Title: Danio rerio si:ch211-51c14.1 (Protein kinase C and casein kinase substrate in neurons protein 3)

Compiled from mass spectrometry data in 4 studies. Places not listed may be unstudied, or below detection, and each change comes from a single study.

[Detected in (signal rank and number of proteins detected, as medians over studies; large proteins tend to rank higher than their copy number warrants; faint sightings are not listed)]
larval trunk; rank 1600 of 5700 (1 study)
larva; rank 2900 of 6000 (1 study)
atrium; rank 2800 of 5300 (1 study)
embryo; rank 4000 of 7700 (1 study)